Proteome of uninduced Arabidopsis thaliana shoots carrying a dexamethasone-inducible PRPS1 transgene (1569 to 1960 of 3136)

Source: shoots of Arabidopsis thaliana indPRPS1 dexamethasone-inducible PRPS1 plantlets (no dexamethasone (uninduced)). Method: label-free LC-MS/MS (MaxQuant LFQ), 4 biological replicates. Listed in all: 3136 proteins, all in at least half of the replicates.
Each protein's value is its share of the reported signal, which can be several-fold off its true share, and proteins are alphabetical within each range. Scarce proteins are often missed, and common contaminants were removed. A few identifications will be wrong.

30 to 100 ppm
* 4CL1, 4-coumarate--CoA ligase 1
* AAE7, Acetate/butyrate--CoA ligase AAE7, peroxisomal
* ABC1K3, Protein ACTIVITY OF BC1 COMPLEX KINASE 3, chloroplastic
* ABCB28, ABC transporter B family member 28
* ABCI7, Protein ABCI7, chloroplastic
* ACA8, Calcium-transporting ATPase 8, plasma membrane-type
* ACBP4, Acyl-CoA-binding domain-containing protein 4
* ACLB-2, ATP-citrate synthase beta chain protein 2
* ACX4, Acyl-coenzyme A oxidase 4, peroxisomal
* AGT2, Alanine--glyoxylate aminotransferase 2 homolog 1, mitochondrial
* AIG2B, Protein AIG2 B
* AIG2LB, AIG2-like protein B
* AIR12, Auxin-induced in root cultures protein 12
* AKR4C10, Aldo-keto reductase family 4 member C10
* ALDH10A9, Aminoaldehyde dehydrogenase ALDH10A9, peroxisomal
* ALDH6B2, Methylmalonate-semialdehyde dehydrogenase [acylating], mitochondrial
* ALEU/At3g45310, Thiol protease aleurain
* AP1M2, AP-1 complex subunit mu-2
* AP2M, AP-2 complex subunit mu
* APG3, Peptide chain release factor APG3, chloroplastic
* APK1, Adenylyl-sulfate kinase 1, chloroplastic
* APP1, Aminopeptidase P1
* ARA1, L-arabinokinase
* ARAC4/ARAC5/ARAC3, Rac-like GTP-binding protein ARAC4
* ARGAH1, Arginase 1, mitochondrial
* ARP4, Actin-related protein 4
* ASA1, Anthranilate synthase alpha subunit 1, chloroplastic
* ASD1, Alpha-L-arabinofuranosidase 1
* AT1G01170, Protein of unknown function (DUF1138)
* AT1G01800, NAD(P)-binding Rossmann-fold superfamily protein
* AT1G03230.1, Eukaryotic aspartyl protease family protein
* At1g04430, Probable methyltransferase PMT8
* At1g04850, ubiquitin-associated (UBA)/TS-N domain-containing protein
* At1g06690, Uncharacterized oxidoreductase At1g06690, chloroplastic
* AT1G10590, Nucleic acid-binding, OB-fold-like protein
* AT1G11930, Predicted pyridoxal phosphate-dependent enzyme, YBL036C type
* At1g12010, 1-aminocyclopropane-1-carboxylate oxidase 3
* At1g12800, Nucleic acid-binding, OB-fold-like protein
* At1g16350, Inosine-5'-monophosphate dehydrogenase 2
* At1g18060, unknown protein
* At1g20050, Probable 3-beta-hydroxysteroid-Delta(8),Delta(7)-isomerase
* AT1G20220.1, Alba DNA/RNA-binding protein
* AT1G21350, Thioredoxin superfamily protein
* At1g21500, unknown protein
* At1g21680, DPP6 N-terminal domain-like protein
* At1g22430, Alcohol dehydrogenase-like 1
* AT1G29350, Kinase-related protein of unknown function (DUF1296)
* AT1G30470, SIT4 phosphatase-associated family protein
* AT1G36390.2, Co-chaperone GrpE family protein
* At1g43190, Polypyrimidine tract-binding protein homolog 3
* At1g43560, Thioredoxin Y2, chloroplastic
* At1g48610, Putative DNA-binding protein At1g48610
* AT1G49670.1, ARP protein (REF)
* AT1G51805.1, Leucine-rich repeat protein kinase family protein
* AT1G52730, Transducin/WD40 repeat-like superfamily protein
* At1g53430, Probable LRR receptor-like serine/threonine-protein kinase At1g53430
* At1g56580, Protein of unknown function, DUF538
* At1g60420, Probable nucleoredoxin 1
* AT1G64650, Major facilitator superfamily protein
* AT1G65820, microsomal glutathione s-transferase, putative
* At1g66820, glycine-rich protein
* AT1G67350, unknown protein
* At1g73110, P-loop containing nucleoside triphosphate hydrolases superfamily protein
* At1g75680, Endoglucanase 10
* AT1G76140, Prolyl oligopeptidase family protein
* At1g78820, EP1-like glycoprotein 1
* At1g79010, NADH dehydrogenase [ubiquinone] iron-sulfur protein 8-A, mitochondrial
* AT1G80030, Molecular chaperone Hsp40/DnaJ family protein
* At2g05830, Methylthioribose-1-phosphate isomerase
* At2g18110, Elongation factor 1-delta 2
* At2g21960, unknown protein
* AT2G23820, Metal-dependent phosphohydrolase
* At2g25830, Probable transcriptional regulatory protein At2g25830
* AT2G30695, FUNCTIONS IN: molecular_function unknown
* At2g33220, NADH dehydrogenase [ubiquinone] 1 alpha subcomplex subunit 13-B
* At2g33255, Haloacid dehalogenase-like hydrolase domain-containing protein At2g33255
* At2g33845, Nucleic acid-binding, OB-fold-like protein
* At2g34160, Uncharacterized protein At2g34160
* AT2G34560, P-loop containing nucleoside triphosphate hydrolases superfamily protein
* At2g36580, Pyruvate kinase family protein
* At2g37500, Arginine biosynthesis bifunctional protein ArgJ, chloroplastic
* At2g44920, Thylakoid lumenal 15 kDa protein 1, chloroplastic
* At3g03100, Probable NADH dehydrogenase [ubiquinone] 1 alpha subcomplex subunit 12
* At3g04650, FAD/NAD(P)-binding oxidoreductase family protein
* AT3G04830, Protein prenylyltransferase superfamily protein
* At3g06035, Uncharacterized GPI-anchored protein At3g06035
* AT3G07480.1, 2Fe-2S ferredoxin-like superfamily protein
* AT3G11780, MD-2-related lipid recognition domain-containing protein / ML domain-containing protein
* AT3G12915.1, Ribosomal protein S5/Elongation factor G/III/V family protein
* At3g17940, Galactose mutarotase-like superfamily protein
* AT3G18860, transducin family protein / WD-40 repeat family protein
* AT3G19010, 2-oxoglutarate (2OG) and Fe(II)-dependent oxygenase superfamily protein
* At3g19340, Protein of unknown function (DUF3754)
* At3g20790, NAD(P)-binding Rossmann-fold superfamily protein
* At3g26720, Alpha-mannosidase At3g26720
* At3g28270, UPF0496 protein At3g28270
* AT3G28300.1, Protein of unknown function (DUF677)
* AT3G29185, Domain of unknown function (DUF3598)
* At3g32930, unknown protein
* AT3G43540, Protein of unknown function (DUF1350)
* At3g44330, INVOLVED IN: protein processing
* AT3G44620, protein tyrosine phosphatases
* At3g48140, B12D protein
* AT3G50590.1, Transducin/WD40 repeat-like superfamily protein
* At3g53180, glutamate-ammonia ligases
* At3g53560, Tetratricopeptide repeat (TPR)-like superfamily protein
* At3g57050, Cystathionine beta-lyase, chloroplastic
* At3g59020, Importin beta-like SAD2 homolog
* At3g59980, Nucleic acid-binding, OB-fold-like protein
* AT4G00860.1, Protein of unknown function (DUF1138)
* At4g08520/At1g60970, Coatomer subunit zeta-3
* AT4G10060.1, Beta-glucosidase, GBA2 type family protein
* At4g12980, Cytochrome b561 and DOMON domain-containing protein At4g12980
* At4g13200, Uncharacterized protein At4g13200, chloroplastic
* At4g13360, 3-hydroxyisobutyryl-CoA hydrolase-like protein 3, mitochondrial
* At4g13500, unknown protein
* AT4G16060.1, unknown protein
* At4g17560, Large ribosomal subunit protein bL19cz
* At4g26870, Aspartate--tRNA ligase 1, cytoplasmic
* At4g27585, SPFH/Band 7/PHB domain-containing membrane-associated protein family
* At4g30010, unknown protein
* At4g34290, SWIB/MDM2 domain superfamily protein
* At4g34920, PLC-like phosphodiesterases superfamily protein
* At4g34950, Major facilitator superfamily protein
* At5g08180, H/ACA ribonucleoprotein complex subunit 2-like protein
* At5g10460, Haloacid dehalogenase-like hydrolase (HAD) superfamily protein
* At5g11770, NADH dehydrogenase [ubiquinone] iron-sulfur protein 7, mitochondrial
* At5g12950, Putative glycosyl hydrolase of unknown function (DUF1680)
* At5g13850, Nascent polypeptide-associated complex subunit alpha-like protein 3
* AT5G17530, phosphoglucosamine mutase family protein
* AT5G19290.1, alpha/beta-Hydrolases superfamily protein
* AT5G20140, SOUL heme-binding family protein
* At5g23890, LOCATED IN: mitochondrion, chloroplast thylakoid membrane, chloroplast, plastid, chloroplast envelope
* At5g24165, unknown protein
* AT5G38530.1, tryptophan synthase beta type 2
* At5g38830, Cysteine--tRNA ligase 2, cytoplasmic
* AT5G41970.1, Metal-dependent protein hydrolase
* AT5G42090.1, Lung seven transmembrane receptor family protein
* At5g42765, INVOLVED IN: biological_process unknown
* At5g42850, Thioredoxin-like protein Clot
* AT5G43960.2, Nuclear transport factor 2 (NTF2) family protein with RNA binding (RRM-RBD-RNP motifs) domain
* AT5G44500, Small nuclear ribonucleoprotein family protein
* At5g45950, GDSL esterase/lipase At5g45950
* At5g47890, NADH dehydrogenase [ubiquinone] 1 alpha subcomplex subunit 2
* At5g48960, HAD-superfamily hydrolase, subfamily IG, 5-nucleotidase
* At5g51010, Rubredoxin-like superfamily protein
* At5g52970, Thylakoid lumenal 15.0 kDa protein 2, chloroplastic
* At5g53140, Probable protein phosphatase 2C 76
* At5g53850, Probable bifunctional methylthioribulose-1-phosphate dehydratase/enolase-phosphatase E1
* AT5G54940.2, Translation initiation factor SUI1 family protein
* At5g55070, Dihydrolipoyllysine-residue succinyltransferase component of 2-oxoglutarate dehydrogenase complex 1, mitochondrial
* AT5G56350.1, Pyruvate kinase family protein
* At5g58490, NAD(P)-binding Rossmann-fold superfamily protein
* At5g59250, D-xylose-proton symporter-like 3, chloroplastic
* AT5G59613.2, unknown protein
* AT5G60160.1, Zn-dependent exopeptidases superfamily protein
* AT5G62720.1, Integral membrane HPP family protein
* At5g66090, unknown protein
* ATJ2, Chaperone protein dnaJ 2
* BGAL10, Beta-galactosidase 10
* BIG, Auxin transport protein BIG
* BSK1, Serine/threonine-protein kinase BSK1
* BSK7, Serine/threonine-protein kinase BSK7
* CCB1, Protein COFACTOR ASSEMBLY OF COMPLEX C SUBUNIT B CCB1, chloroplastic
* CCR1, Cinnamoyl-CoA reductase 1
* CDI, Protein CDI
* CDKA-1, Cyclin-dependent kinase A-1
* CER26, Protein ECERIFERUM 26
* CESA3, Cellulose synthase A catalytic subunit 3 [UDP-forming]
* CIB22, NADH dehydrogenase [ubiquinone] 1 beta subcomplex subunit 9
* CIP1, COP1-interactive protein 1
* CITRX, Thioredoxin-like protein CITRX, chloroplastic
* CJD1, Protein CHLOROPLAST J-LIKE DOMAIN 1, chloroplastic
* CLO, 110 kDa U5 small nuclear ribonucleoprotein component CLO
* CLPP2, ATP-dependent Clp protease proteolytic subunit 2, mitochondrial
* CPK21, Calcium-dependent protein kinase 21
* CPP1, Protein CHAPERONE-LIKE PROTEIN OF POR1, chloroplastic
* CRT3, Calreticulin-3
* CSN3, COP9 signalosome complex subunit 3
* CYOP, Probable cytosolic oligopeptidase A
* CYP97C1, Carotene epsilon-monooxygenase, chloroplastic
* CYS6, Cysteine proteinase inhibitor 6
* CYTB5-C, Cytochrome B5 isoform C
* DAAT, D-amino-acid transaminase, chloroplastic
* DHAR2, Glutathione S-transferase DHAR2
* DHDPS2/DHDPS1, 4-hydroxy-tetrahydrodipicolinate synthase 2, chloroplastic
* DJ1D, Protein DJ-1 homolog D
* DJ1F, DJ-1 protein homolog F
* DJA6, Chaperone protein dnaJ A6, chloroplastic
* DRP1E, Phragmoplastin DRP1E
* DRP2A, Dynamin-2A
* DRP3A, Dynamin-related protein 3A
* DSP4, Phosphoglucan phosphatase DSP4, chloroplastic
* EBM, Mannosylglycoprotein endo-beta-mannosidase
* ELF5A-3, Eukaryotic translation initiation factor 5A-3
* EMB2369, Leucine--tRNA ligase, chloroplastic/mitochondrial
* EMB2768, Tyrosine--tRNA ligase, chloroplastic/mitochondrial
* ENODL19, Early nodulin-like protein 19
* ERD7, Protein EARLY-RESPONSIVE TO DEHYDRATION 7, chloroplastic
* FAH, Fumarylacetoacetase
* FAHD1, Oxaloacetate tautomerase FAHD1, mitochondrial
* FAX3, Protein FATTY ACID EXPORT 3, chloroplastic
* FC2, Ferrochelatase-2, chloroplastic
* FKBP15-2, Peptidyl-prolyl cis-trans isomerase FKBP15-2
* FKBP17-2, Peptidyl-prolyl cis-trans isomerase FKBP17-2, chloroplastic
* FLAP1, FLUCTUATING-LIGHT-ACCLIMATION protein 1, chloroplastic
* FOLD4, Bifunctional protein FolD 4, chloroplastic
* FRO1, NADH dehydrogenase [ubiquinone] iron-sulfur protein 4, mitochondrial
* FSD2, Superoxide dismutase [Fe] 2, chloroplastic
* FTRA2, Ferredoxin-thioredoxin reductase subunit A2, chloroplastic
* FUM2, Fumarate hydratase 2
* FZL, Probable transmembrane GTPase FZO-like, chloroplastic
* GAMMACA1, Gamma carbonic anhydrase 1, mitochondrial
* GAPCP1, Glyceraldehyde-3-phosphate dehydrogenase GAPCP1, chloroplastic
* GC1, Epimerase family protein SDR39U1 homolog, chloroplastic
* GDH1, Glutamate dehydrogenase 1
* GDH2, Glutamate dehydrogenase 2
* GER2, Putative GDP-L-fucose synthase 2
* GGPPS1, Heterodimeric geranylgeranyl pyrophosphate synthase large subunit 1, chloroplastic
* GLP4, Germin-like protein subfamily 2 member 1
* GLUTRBP, Glutamyl-tRNA reductase-binding protein, chloroplastic
* GNAT8, GCN5-related N-acetyltransferase 8
* GPX2, Probable glutathione peroxidase 2
* GRXC5, Glutaredoxin-C5, chloroplastic
* GRXS12, Monothiol glutaredoxin-S12, chloroplastic
* GRXS17, Monothiol glutaredoxin-S17
* GSDA, Guanosine deaminase
* GSTU27, Glutathione S-transferase U27
* HACL, 2-hydroxyacyl-CoA lyase
* HCF164, Thioredoxin-like protein HCF164, chloroplastic
* HDT2, Histone deacetylase HDT2
* HEXO3, Beta-hexosaminidase 3
* HLB1, Protein HLB1
* HOP2, Hsp70-Hsp90 organizing protein 2
* HP30-2, Chloroplastic import inner membrane translocase subunit HP30-2
* HSP70-15, Heat shock 70 kDa protein 15
* HSP70-2/HSP70-18, Heat shock 70 kDa protein 2
* HST, Shikimate O-hydroxycinnamoyltransferase
* IPP2, Isopentenyl-diphosphate Delta-isomerase II, chloroplastic
* ISPE, 4-diphosphocytidyl-2-C-methyl-D-erythritol kinase, chloroplastic
* JAL33, Jacalin-related lectin 33
* KDSB, 3-deoxy-manno-octulosonate cytidylyltransferase, mitochondrial
* KIN2, Stress-induced protein KIN2
* LPA1, Protein LOW PSII ACCUMULATION 1, chloroplastic
* LTA3, Dihydrolipoyllysine-residue acetyltransferase component 1 of pyruvate dehydrogenase complex, mitochondrial
* LTL1, GDSL esterase/lipase LTL1
* LTP2, Non-specific lipid-transfer protein 2
* LTPG6, Non-specific lipid transfer protein GPI-anchored 6
* LYM1, LysM domain-containing GPI-anchored protein 1
* LYSA1, Diaminopimelate decarboxylase 1, chloroplastic
* MAGO, Protein mago nashi homolog
* MBF1B, Multiprotein-bridging factor 1b
* MFL1, Protein MITOFERRINLIKE 1, chloroplastic
* MKK2, Mitogen-activated protein kinase kinase 2
* MLP28, MLP-like protein 28
* MORF2, Multiple organellar RNA editing factor 2, chloroplastic
* MORF8, Multiple organellar RNA editing factor 8, chloroplastic/mitochondrial
* MPC3/MPC2, Mitochondrial pyruvate carrier 3
* MPK6, Mitogen-activated protein kinase 6
* MSBP1, Membrane steroid-binding protein 1
* MTN1, 5'-methylthioadenosine nucleosidase
* MVD1, Diphosphomevalonate decarboxylase MVD1, peroxisomal
* ND5, NADH-ubiquinone oxidoreductase chain 5
* ndhF, NAD(P)H-quinone oxidoreductase subunit 5, chloroplastic
* NFS2, Cysteine desulfurase 1, chloroplastic
* NHL3, NDR1/HIN1-like protein 3
* NIFS1, Cysteine desulfurase, mitochondrial
* NQR, NADPH:quinone oxidoreductase
* NUDT3, Nudix hydrolase 3
* OEP163, Outer envelope pore protein 16-3, chloroplastic/mitochondrial
* OPR3, 12-oxophytodienoate reductase 3
* OST1B, Dolichyl-diphosphooligosaccharide--protein glycosyltransferase subunit 1B
* OST3B, Probable dolichyl-diphosphooligosaccharide--protein glycosyltransferase subunit 3B
* OVA5, Lysine--tRNA ligase, chloroplastic/mitochondrial
* OVA9, Glutamine--tRNA ligase, cytoplasmic
* PAB, Protein IN CHLOROPLAST ATPASE BIOGENESIS, chloroplastic
* PAP9, Probable plastid-lipid-associated protein 9, chloroplastic
* PAT, Bifunctional aspartate aminotransferase and glutamate/aspartate-prephenate aminotransferase
* PAT1, Anthranilate phosphoribosyltransferase, chloroplastic
* PBB1, Proteasome subunit beta type-7-A
* PDC2, Pyruvate decarboxylase 2
* PDIL5-2, Protein disulfide-isomerase 5-2
* PDK, [Pyruvate dehydrogenase (acetyl-transferring)] kinase, mitochondrial
* PECT1, Ethanolamine-phosphate cytidylyltransferase
* PER31, Peroxidase 31
* PFP-BETA2, Pyrophosphate--fructose 6-phosphate 1-phosphotransferase subunit beta 2
* PGDH3, D-3-phosphoglycerate dehydrogenase 3, chloroplastic
* PGL3, 6-phosphogluconolactonase 3, chloroplastic
* PHOS34, Universal stress protein PHOS34
* PIP, Proline iminopeptidase
* PIP2-2, Aquaporin PIP2-2
* PMRT15, Protein arginine N-methyltransferase 1.5
* PNSL1, Photosynthetic NDH subunit of lumenal location 1, chloroplastic
* PNSL4, Photosynthetic NDH subunit of lumenal location 4, chloroplastic
* PPD5, PsbP domain-containing protein 5, chloroplastic
* PPT1, Phosphoenolpyruvate/phosphate translocator 1, chloroplastic
* PRA1F3, PRA1 family protein F3
* PSB28, Photosystem II reaction center PSB28 protein, chloroplastic
* PSL5, Probable glucan 1,3-alpha-glucosidase
* PSRP5, Large ribosomal subunit protein cL37
* PTAC10, Protein PLASTID TRANSCRIPTIONALLY ACTIVE 10
* PTAC2, Pentatricopeptide repeat-containing protein At1g74850, chloroplastic
* PTAC5, Protein disulfide isomerase pTAC5, chloroplastic
* PTC52, Protochlorophyllide-dependent translocon component 52, chloroplastic
* PTP1, Protein-tyrosine-phosphatase PTP1
* PUR2, Phosphoribosylamine--glycine ligase, chloroplastic
* PUR7, Phosphoribosylaminoimidazole-succinocarboxamide synthase, chloroplastic
* PURA1, Transcription factor Pur-alpha 1
* PYD1, Dihydropyrimidine dehydrogenase (NADP(+)), chloroplastic
* QCR9, Cytochrome b-c1 complex subunit 9, mitochondrial
* RABA1C, Ras-related protein RABA1c
* RABA2A, Ras-related protein RABA2a
* RABA4B, Ras-related protein RABA4b
* RABE1C, Ras-related protein RABE1c
* RANBP1B, Ran-binding protein 1 homolog b
* RANGAP1, RAN GTPase-activating protein 1
* RBP45A, Polyadenylate-binding protein RBP45A
* RBP45C, Polyadenylate-binding protein RBP45C
* RD29A, Low-temperature-induced 78 kDa protein
* RFS6, Probable galactinol--sucrose galactosyltransferase 6
* RH37, DEAD-box ATP-dependent RNA helicase 37
* RHM2, Trifunctional UDP-glucose 4,6-dehydratase/UDP-4-keto-6-deoxy-D-glucose 3,5-epimerase/UDP-4-keto-L-rhamnose-reductase RHM2
* RIBA1, Bifunctional riboflavin biosynthesis protein RIBA 1, chloroplastic
* RKL1, Probable inactive receptor kinase At1g48480
* RPL13AD, Large ribosomal subunit protein uL13w
* RPL14A, Large ribosomal subunit protein eL14z
* RPL18AC, Large ribosomal subunit protein eL20x
* rpl23-A, Large ribosomal subunit protein uL23cz/uL23cy
* rpl32, Large ribosomal subunit protein bL32c
* RPL34B, Large ribosomal subunit protein eL34y
* RPN9B, 26S proteasome non-ATPase regulatory subunit 13 homolog B
* rpoB, DNA-directed RNA polymerase subunit beta
* rpoC1, DNA-directed RNA polymerase subunit beta'
* RPP1B, Large ribosomal subunit protein P1z
* RPP1C, Large ribosomal subunit protein P1y
* RTNLB5, Reticulon-like protein B5
* S-ACP-DES5, Stearoyl-[acyl-carrier-protein] 9-desaturase 5, chloroplastic
* SAMC1, S-adenosylmethionine carrier 1, chloroplastic/mitochondrial
* SBE2.1, 1,4-alpha-glucan-branching enzyme 2-1, chloroplastic/amyloplastic
* SCPL24, Serine carboxypeptidase 24
* SDH6, Succinate dehydrogenase subunit 6, mitochondrial
* SEC10a, Exocyst complex component SEC10a
* SEC13B, Protein transport protein SEC13 homolog B
* SFR2, Galactolipid galactosyltransferase SFR2, chloroplastic
* SGT1B, Protein SGT1 homolog B
* SKD1, Protein SUPPRESSOR OF K(+) TRANSPORT GROWTH DEFECT 1
* SKL1, Probable inactive shikimate kinase like 1, chloroplastic
* SMD3B, Small nuclear ribonucleoprotein SmD3b
* SOT17, Cytosolic sulfotransferase 17
* SPS2, Solanesyl diphosphate synthase 2, chloroplastic
* SR34A, Serine/arginine-rich splicing factor SR34A
* SSL4, Protein STRICTOSIDINE SYNTHASE-LIKE 4
* SSU3, 3-isopropylmalate dehydratase small subunit 3
* STT3A, Dolichyl-diphosphooligosaccharide--protein glycosyltransferase subunit STT3A
* SUFE1, SufE-like protein 1, chloroplastic/mitochondrial
* SYCO, Cysteine--tRNA ligase, chloroplastic/mitochondrial
* SYP121, Syntaxin-121
* SYP22, Syntaxin-22
* TATB, Sec-independent protein translocase protein TATB, chloroplastic
* TGD2, Protein TRIGALACTOSYLDIACYLGLYCEROL 2, chloroplastic
* TGG3, Putative myrosinase 3
* TL20.3, Thylakoid lumenal protein TL20.3, chloroplastic
* TMN8, Transmembrane 9 superfamily member 8
* TOC34, Translocase of chloroplast 34, chloroplastic
* TOM20-2, Mitochondrial import receptor subunit TOM20-2
* TOM9-2, Mitochondrial import receptor subunit TOM9-2
* TRX2, Thioredoxin H2
* TSA1, TSK-associating protein 1
* TUBB8, Tubulin beta-8 chain
* UBP14, Ubiquitin carboxyl-terminal hydrolase 14
* UBP1C/UBP1B/UBP1A, Oligouridylate-binding protein 1C
* UBP6, Ubiquitin carboxyl-terminal hydrolase 6
* UCRQ-2/UCRQ-1, Cytochrome b-c1 complex subunit 8-2, mitochondrial
* UCRY, Cytochrome b-c1 complex subunit 10, mitochondrial
* UGT72B1, UDP-glycosyltransferase 72B1
* UGT74C1, UDP-glycosyltransferase 74C1
* UGT89C1, Flavonol 7-O-rhamnosyltransferase
* UPL3, E3 ubiquitin-protein ligase UPL3
* VAMP711, Vesicle-associated membrane protein 711
* VCS, Enhancer of mRNA-decapping protein 4
* VDAC4, Mitochondrial outer membrane protein porin 4
* VDE1, Violaxanthin de-epoxidase, chloroplastic
* VHA-B2, V-type proton ATPase subunit B2
* VHA-d1, V-type proton ATPase subunit d1
* VIK, Serine/threonine-protein kinase VIK
* VLN4, Villin-4
* WPP2, WPP domain-containing protein 2
* XK2, Xylulose kinase 2
* XTH24, Xyloglucan endotransglucosylase/hydrolase protein 24
* ycf4, Photosystem I assembly protein Ycf4
* YKT61, VAMP-like protein YKT61
* YLMG1-1, YlmG homolog protein 1-1, chloroplastic